Title: PE P-36:0

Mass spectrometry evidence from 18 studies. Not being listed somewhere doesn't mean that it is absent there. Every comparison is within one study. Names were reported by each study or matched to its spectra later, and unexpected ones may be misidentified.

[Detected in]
* retina (Mus musculus) | 3 studies
* blood plasma (Homo sapiens) | 2 studies
* kidney (Mus musculus) | 2 studies
* sciatic nerve (Mus musculus) | 2 studies
* Huh7 cells (Homo sapiens) | 1 study
* Huh-7 Lok cells (Homo sapiens) | 1 study
* blood serum (Homo sapiens) | 1 study
* GSC 8-11 cells (Homo sapiens) | 1 study
* pancreatic cyst fluid (Homo sapiens) | 1 study
* skeletal muscle (Homo sapiens) | 1 study
* muscle (Homo sapiens) | 1 study
* 22Rv1 cells (Homo sapiens) | 1 study
* dorsal root ganglion (Mus musculus) | 1 study
* entorhinal cortex (Mus musculus) | 1 study
* primary visual cortex (Mus musculus) | 1 study
* cortical neurons (Mus musculus) | 1 study
* blood plasma (Rattus norvegicus) | 1 study
* supraspinatus muscle (Rattus norvegicus) | 1 study
* distal colon (Rattus norvegicus) | 1 study
* colon (Rattus norvegicus) | 1 study
* intestinal neoplasm (Rattus norvegicus) | 1 study
* cultured cells (Trypanosoma brucei brucei) | 1 study

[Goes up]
* left supraspinatus muscle of rats | 10 days after rotator cuff tear vs before tear | 2-fold (n=5)

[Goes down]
* human Huh-7 Lok hepatoma cells, grown in delipidated serum medium | TM6SF2 overexpression vs empty vector | 2.1-fold (n=3)